## Homo sapiens PPIB Peptidyl-prolyl cis-trans isomerase B (entries 1 to 261 of 1568)

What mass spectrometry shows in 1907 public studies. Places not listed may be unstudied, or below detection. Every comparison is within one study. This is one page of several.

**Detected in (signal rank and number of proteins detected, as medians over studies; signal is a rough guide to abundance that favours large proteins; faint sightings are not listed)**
• OV231 cells	rank 15 of 7200 (1 study)
• PEO1 cells	rank 16 of 6300 (1 study)
• 3D bone model	rank 13 of 3300 (1 study)
• Calu-3 cells	rank 20 of 7400 (2 studies, 16 to 23)
• valve interstitial cells	rank 21 of 7600 (1 study)
• hTERT-BJ-5ta fibroblasts	rank 13 of 2300 (1 study)
• RPMI-8226 cells	rank 21 of 4900 (3 studies, 20 to 53)
• bone marrow plasma cells	rank 22 of 4900 (2 studies, 17 to 28)
• MKN45 cells	rank 16 of 2400 (1 study)
• MDA-MB-415 cells	rank 21 of 4000 (1 study)
• NUGC-4 cells	rank 16 of 2300 (1 study)
• iPSC-derived endothelial cells	rank 28 of 6700 (1 study)
• BJ fibroblasts	rank 18 of 2500 (1 study)
• pluripotent stem cells	rank 28 of 5600 (1 study)
• HLE-B3 cells	rank 27 of 4600 (1 study)
• HCC1937 cells	rank 26 of 4100 (1 study)
• BT40 cells	rank 30 of 4600 (1 study)
• NCH82 cells	rank 23 of 2600 (1 study)
• choroid plexus organoids	rank 36 of 6300 (1 study)
• astrocytes (Homo sapiens with Human immunodeficiency virus 1 with Severe acute respiratory syndrome coronavirus 2)	rank 34 of 5600 (1 study)
• N/TERT-1 keratinocytes	rank 38 of 6900 (1 study)
• hepatic stellate cells	rank 38 of 6400 (1 study)
• DKFZ-BT66 cells	rank 36 of 5700 (1 study)
• exocrine pancreas	rank 36 of 5800 (2 studies, 28 to 45)
• Hep3B2.1-7 cells	rank 39 of 6600 (1 study)
• astrocytes (Homo sapiens with Severe acute respiratory syndrome coronavirus 2)	rank 36 of 5600 (1 study)
• pancreatic cancer cells	rank 39 of 6300 (3 studies, 27 to 170)
• KM12L4a cells	rank 37 of 5600 (1 study)
• fibroblasts	rank 38 of 5700 (6 studies, 12 to 140)
• OCI cells	rank 28 of 2900 (1 study)
• Huh7 cells (Homo sapiens with SARS coronavirus)	rank 42 of 6500 (1 study)
• iPSC-derived astrocytes	rank 44 of 6800 (4 studies, 14 to 160)
• TT cells	rank 49 of 8100 (1 study)
• CHME3 cells	rank 34 of 3800 (1 study)
• HFF-1 cells (Homo sapiens with Human betaherpesvirus 5)	rank 40 of 5100 (1 study)
• pericytes	rank 46 of 6500 (1 study)
• olfactory neuroepithelial cells	rank 31 of 2900 (1 study)
• OMM2.3 cells	rank 33 of 3300 (1 study)
• dermal fibroblasts	rank 42 of 5300 (10 studies, middle half 30 to 62)
• neuroepithelial stem cells	rank 34 of 3200 (1 study)
• hepatic progenitor cells	rank 35 of 3400 (1 study)
• Calu-3 cells (Homo sapiens with Severe acute respiratory syndrome coronavirus 2)	rank 52 of 7400 (4 studies, 24 to 180)
• SF188 cells	rank 32 of 2800 (1 study)
• MKN cells	rank 29 of 2200 (1 study)
• bone marrow mesenchymal stromal cells	rank 43 of 4800 (2 studies, 10 to 76)
• SK-MEL-147 cells	rank 56 of 8000 (1 study)
• SU.86.86 cells	rank 57 of 7900 (1 study)
• metastatic pancreatic ductal adenocarcinoma tumor	rank 55 of 7000 (1 study)
• exocrine pancreas parenchyma	rank 33 of 2500 (1 study)
• VCaP cells	rank 53 of 6300 (2 studies, 23 to 83)
• LPS141 cells	rank 55 of 6600 (1 study)
• 2-cell embryo	rank 54 of 6100 (1 study)
• OVCAR-3 cells	rank 60 of 7300 (3 studies, 21 to 170)
• cultured cancer cells	rank 64 of 8300 (1 study)
• 22Rv1 cells	rank 50 of 5100 (9 studies, middle half 45 to 100)
• iPSC-derived dopaminergic neurons	rank 66 of 8800 (1 study)
• HFF-1 cells	rank 48 of 4700 (4 studies, 27 to 86)
• germinal vesicle oocytes	rank 55 of 6000 (1 study)
• kidney tubular epithelial cells	rank 68 of 9200 (1 study)
• LS180 cells	rank 74 of 11000 (1 study)
• osteoblasts	rank 60 of 7100 (1 study)
• CD4+ CAR-T cells	rank 51 of 5100 (1 study)
• differentiated neural progenitor cells	rank 55 of 5900 (1 study)
• LP-1 cells	rank 65 of 8100 (1 study)
• WM239A cells	rank 61 of 7200 (1 study)
• bone marrow mesenchymal stem cells	rank 46 of 4000 (3 studies, 31 to 59)
• cholangiocytes	rank 63 of 7500 (1 study)
• PSN1 cells	rank 69 of 8900 (1 study)
• differentiated neurons	rank 42 of 3200 (1 study)
• Huh7 cells (Homo sapiens with Severe acute respiratory syndrome coronavirus 2)	rank 57 of 5900 (2 studies, 37 to 77)
• prostate cancer organoids	rank 63 of 7100 (1 study)
• bone marrow	rank 46 of 3800 (2 studies, 45 to 48)
• placenta	rank 30 of 1600 (3 studies, 10 to 97)
• RC-K8 cells	rank 67 of 7800 (1 study)
• MM.1S cells	rank 57 of 5600 (8 studies, middle half 45 to 120)
• cytotrophoblast progenitor cells	rank 41 of 2900 (1 study)
• SaOS-2 cells	rank 64 of 7000 (1 study)
• vertebra	rank 58 of 5700 (1 study)
• pericytes (Homo sapiens with Severe acute respiratory syndrome coronavirus 2)	rank 62 of 6500 (1 study)
• Panc 10.05 cells	rank 57 of 5500 (1 study)
• mesenchymal stem cells	rank 54 of 4800 (4 studies, 15 to 74)
• LNCaP cells	rank 54 of 5000 (8 studies, middle half 48 to 80)
• BT-20 cells	rank 60 of 6000 (2 studies, 30 to 91)
• DKFZ-BT40 cells	rank 59 of 5600 (1 study)
• HAP1 cells	rank 66 of 7000 (12 studies, middle half 48 to 110)
• SK-N-SH cells	rank 46 of 3300 (1 study)
• pancreatic β-like cell spheroids	rank 39 of 2400 (1 study)
• liver sinusoidal endothelial cells	rank 67 of 6800 (1 study)
• endothelial colony forming cells	rank 74 of 8300 (1 study)
• cardiac fibroblasts	rank 46 of 3200 (2 studies, 32 to 60)
• CaOV3 cells	rank 58 of 5000 (1 study)
• testicular peritubular cells	rank 42 of 2600 (2 studies, 40 to 43)
• coronary artery smooth muscle cells	rank 50 of 3600 (2 studies, 44 to 55)
• intermediate monocytes	rank 53 of 4100 (1 study)
• EA.hy926 cells	rank 74 of 7900 (2 studies, 44 to 100)
• medulla-derived Silk-Ovarioids	rank 20 of 580 (1 study)
• SK-MEL-2 cells	rank 68 of 6600 (1 study)
• NCI-H2030 cells	rank 63 of 5600 (2 studies, 31 to 95)
• SCC-25 cells	rank 48 of 3300 (1 study)
• AC16 cells	rank 68 of 6500 (2 studies, 63 to 73)
• C3A cells	rank 50 of 3400 (1 study)
• pericytes (Homo sapiens with Human immunodeficiency virus 1 with Severe acute respiratory syndrome coronavirus 2)	rank 69 of 6500 (1 study)
• fibroblasts (Homo sapiens with Human betaherpesvirus 5)	rank 71 of 6900 (1 study)
• HFE145 cells	rank 42 of 2400 (1 study)
• BT-549 cells	rank 66 of 5900 (4 studies, 41 to 120)
• prostate cancer cells	rank 58 of 4500 (4 studies, 15 to 880)
• articular chondrocytes	rank 54 of 4000 (2 studies, 37 to 72)
• neural stem cells	rank 80 of 8400 (2 studies, 41 to 120)
• aortic endothelial cells	rank 68 of 6100 (2 studies, 48 to 89)
• CuFi-5 cells	rank 53 of 3700 (1 study)
• HepG2 cells	rank 67 of 5800 (21 studies, middle half 36 to 82)
• OPM-2 cells	rank 79 of 8100 (1 study)
• T47D cells	rank 54 of 3800 (7 studies, 25 to 160)
• leukemic stem/progenitor cells	rank 78 of 7800 (1 study)
• SK-N-SH cells (Homo sapiens with West Nile virus)	rank 51 of 3200 (1 study)
• MelJuSo cells	rank 64 of 5000 (2 studies, 48 to 80)
• skin fibroblasts	rank 56 of 3900 (10 studies, middle half 45 to 76)
• H4 cells	rank 65 of 5100 (1 study)
• liver endothelial cells	rank 84 of 8400 (1 study)
• OMM2.5 cells	rank 53 of 3400 (1 study)
• brain microvascular endothelial cells	rank 64 of 4900 (5 studies, 51 to 71)
• pelvis	rank 68 of 5400 (1 study)
• double-positive cells	rank 70 of 5800 (1 study)
• KYSE-270 cells	rank 84 of 8300 (1 study)
• blood outgrowth endothelial cells	rank 85 of 8300 (1 study)
• LS1034 cells	rank 83 of 7900 (1 study)
• neurons	rank 71 of 5800 (1 study)
• PANC-1 and stellate cell co-culture	rank 44 of 2200 (1 study)
• liver metastasis	rank 79 of 7000 (1 study)
• pancreatic duct-like organoids	rank 68 of 5200 (2 studies, 39 to 97)
• THP-1 cells	rank 63 of 4400 (19 studies, middle half 33 to 190)
• endometrial stromal cells	rank 34 of 1300 (1 study)
• AML cells	rank 74 of 6000 (3 studies, 30 to 93)
• SK-HEP-1 cells	rank 58 of 3600 (1 study)
• cancer-associated fibroblasts	rank 80 of 6700 (2 studies, 67 to 92)
• SK-N-SH cells (Homo sapiens with Japanese encephalitis virus)	rank 55 of 3200 (1 study)
• BJ-5ta cells	rank 78 of 6400 (1 study)
• ERα-CALUX cells	rank 67 of 4700 (1 study)
• SK-MEL-28 cells	rank 82 of 7000 (2 studies, 63 to 100)
• cardiac endothelial cells	rank 90 of 8400 (1 study)
• LS174T cells	rank 68 of 4700 (2 studies, 45 to 91)
• HUVEC	rank 77 of 6000 (7 studies, 47 to 170)
• cortex-derived Silk-Ovarioids	rank 24 of 580 (1 study)
• KGN cells	rank 64 of 4100 (3 studies, 63 to 65)
• HSC-6 cells	rank 57 of 3200 (1 study)
• ovarian tumor	rank 86 of 7300 (3 studies, 79 to 140)
• SW1463 cells	rank 94 of 8600 (1 study)
• Flp-In T-REx 293 cells	rank 93 of 8300 (1 study)
• BE(2)-C cells	rank 76 of 5400 (2 studies, 38 to 110)
• SNU-387 cells	rank 82 of 6300 (2 studies, 72 to 92)
• Huh7 cells	rank 84 of 6500 (14 studies, middle half 68 to 120)
• KM12C cells	rank 85 of 6800 (1 study)
• HT-29 cells	rank 88 of 7100 (6 studies, 22 to 170)
• low-density neutrophils	rank 59 of 3200 (1 study)
• pancreatic islets	rank 71 of 4700 (3 studies, 49 to 110)
• low-grade serous ovarian carcinoma cell lines	rank 77 of 5500 (1 study)
• Kasumi-1 cells	rank 70 of 4500 (3 studies, 41 to 160)
• KM12 cells	rank 78 of 5500 (2 studies, 71 to 84)
• hepatocyte-like cells	rank 60 of 3300 (1 study)
• CD8+ T cell clones	rank 56 of 2800 (1 study)
• stem cell-derived islets	rank 72 of 4700 (1 study)
• U2OS cells	rank 74 of 4800 (20 studies, middle half 60 to 170)
• tumor pericytes	rank 80 of 5600 (1 study)
• gingival fibroblasts (Homo sapiens with Human alphaherpesvirus 1)	rank 78 of 5200 (1 study)
• LNCaP AI cells	rank 89 of 6700 (1 study)
• tumor-associated macrophages	rank 74 of 4700 (2 studies, 55 to 94)
• NCI-H23 cells	rank 80 of 5400 (2 studies, 18 to 140)
• foreskin fibroblasts	rank 60 of 3000 (3 studies, 46 to 130)
• adipose-derived stem cells	rank 61 of 3100 (1 study)
• decidua	rank 48 of 1900 (1 study)
• H226 cells	rank 62 of 3100 (1 study)
• 1321N1 cells	rank 120 of 11000 (1 study)
• SUM159PT cells	rank 82 of 5600 (6 studies, 30 to 130)
• A431 cells	rank 87 of 6200 (4 studies, 48 to 230)
• A549 cells (Homo sapiens with Influenza A virus)	rank 94 of 7100 (4 studies, 50 to 140)
• microglia	rank 95 of 7200 (1 study)
• UM-UC-3 cells	rank 72 of 4100 (2 studies, 55 to 89)
• N/TERT keratinocytes	rank 77 of 4700 (1 study)
• astrocytes	rank 71 of 4000 (3 studies, 33 to 97)
• primary hepatocytes	rank 79 of 4900 (3 studies, 54 to 120)
• JJN-3 cells	rank 100 of 8400 (1 study)
• skull	rank 74 of 4200 (2 studies, 65 to 82)
• AMO-1 cells	rank 72 of 3900 (2 studies, 64 to 79)
• kidney endothelial cells	rank 100 of 8500 (1 study)
• LGG275 astrocytoma cells	rank 83 of 5300 (1 study)
• meibomian gland carcinoma cells	rank 70 of 3800 (1 study)
• MV4-11 cells	rank 91 of 6300 (6 studies, 57 to 260)
• gastric cancer cell lines	rank 99 of 7500 (1 study)
• OV81.2 cells	rank 97 of 7200 (1 study)
• SK-N-SH cells (Homo sapiens with Severe acute respiratory syndrome coronavirus 2)	rank 78 of 4600 (1 study)
• MUTZ-3 cells	rank 74 of 4200 (1 study)
• mesangial cells	rank 95 of 6800 (1 study)
• hTERT RPE-1 cells	rank 97 of 7100 (3 studies, 93 to 190)
• bone marrow stromal cells	rank 61 of 2800 (2 studies, 55 to 67)
• mobilized peripheral blood CD34+ cells	rank 100 of 8300 (1 study)
• coronary artery endothelial cells	rank 72 of 3900 (4 studies, 18 to 340)
• lung endothelial cells	rank 110 of 8500 (1 study)
• MFM223 and MDA-MB-231 cells	rank 97 of 6900 (1 study)
• trophectoderm stem cells	rank 64 of 3000 (1 study)
• HL-60 cells	rank 79 of 4600 (6 studies, 35 to 390)
• ML-2 cells	rank 89 of 5800 (1 study)
• SW1990 cells	rank 98 of 7000 (1 study)
• RD cells	rank 100 of 7700 (2 studies, 90 to 120)
• iPSC-derived skeletal muscle cells	rank 40 of 1200 (1 study)
• bone marrow mesenchymal progenitor cells	rank 69 of 3500 (1 study)
• HFE cells	rank 48 of 1700 (1 study)
• KM12SM cells	rank 96 of 6700 (1 study)
• WI-38 cells	rank 59 of 2500 (1 study)
• Mast97 cells	rank 110 of 8700 (1 study)
• teratoma	rank 69 of 3400 (1 study)
• pancreas	rank 60 of 2600 (7 studies, 44 to 170)
• 451Lu cells	rank 75 of 4000 (1 study)
• brain endothelial cells	rank 110 of 8500 (1 study)
• lymphoma cell lines	rank 110 of 9100 (1 study)
• HBLAK cells	rank 59 of 2400 (1 study)
• kidney organoids	rank 74 of 3800 (2 studies, 72 to 77)
• A375 cells	rank 89 of 5500 (15 studies, middle half 74 to 130)
• bone marrow stromal stem cells	rank 73 of 3700 (1 study)
• patient-derived glioblastoma cells	rank 77 of 4100 (1 study)
• pancreatic neuroendocrine neoplasm	rank 100 of 7000 (1 study)
• blastocyst	rank 92 of 5800 (1 study)
• 293T cells (Homo sapiens with Severe acute respiratory syndrome coronavirus 2)	rank 110 of 7600 (1 study)
• chorionic villi	rank 42 of 1100 (2 studies, 36 to 47)
• Hs 578T cells	rank 94 of 5800 (1 study)
• NB1 cells	rank 110 of 8300 (2 studies, 77 to 150)
• PL45 cells	rank 62 of 2500 (1 study)
• CD4+CCR6+ T cells	rank 88 of 5000 (1 study)
• COR-L24 cells	rank 120 of 8500 (1 study)
• AGS cells	rank 91 of 5300 (3 studies, 79 to 130)
• SH-SY5Y cells	rank 110 of 7100 (16 studies, middle half 80 to 150)
• SW48 cells	rank 73 of 3400 (1 study)
• hESC-derived organoids	rank 110 of 7200 (1 study)
• gingival epithelial cells	rank 43 of 1100 (1 study)
• VL-17A cells	rank 100 of 6100 (1 study)
• proximal tubular epithelial cells	rank 100 of 6400 (1 study)
• BPH1 cells	rank 51 of 1600 (1 study)
• colorectal cancer organoids	rank 88 of 4600 (4 studies, 29 to 110)
• Huh7 cells (Homo sapiens with MERS coronavirus)	rank 110 of 6900 (1 study)
• iPSC-derived cardioids	rank 88 of 4600 (1 study)
• MM6 cells	rank 100 of 5900 (1 study)
• EBC-1 cells	rank 93 of 5000 (2 studies, 70 to 120)
• stem cell-derived cardiomyocyte aggregates	rank 83 of 4000 (1 study)
• placenta barrier model	rank 110 of 7000 (1 study)
• NCI-H292 cells	rank 60 of 2000 (1 study)
• Ramos cells	rank 90 of 4500 (5 studies, 62 to 330)
• pancreatic ductal adenocarcinoma xenograft (Homo sapiens with Mus musculus)	rank 71 of 2800 (1 study)
• A2780 cells	rank 110 of 6100 (4 studies, 76 to 170)
• Hs68 cells	rank 46 of 1200 (1 study)
• iPSC-derived astrocytes (Homo sapiens with JC polyomavirus)	rank 120 of 7600 (1 study)
• ovarian carcinoma	rank 90 of 4400 (1 study)
• dermal lymphatic endothelial cells	rank 93 of 4600 (1 study)
• NIH:OVCAR-3 cells	rank 96 of 4900 (1 study)
• NCI-H1568 cells	rank 120 of 7200 (1 study)
• patient-derived tumoroids	rank 110 of 6600 (1 study)
• ARPE-19 cells	rank 110 of 6600 (2 studies, 97 to 130)
• ME-1 cells	rank 100 of 5800 (1 study)
• SiHa cells (Homo sapiens with Human papillomavirus type 16)	rank 87 of 3900 (1 study)
• iPSC-derived podocytes	rank 81 of 3400 (1 study)
• OVSAHO cells	rank 98 of 5000 (1 study)
• THP-1 macrophages	rank 79 of 3200 (11 studies, middle half 52 to 140)
• embryonic stem cells	rank 120 of 7100 (6 studies, 51 to 510)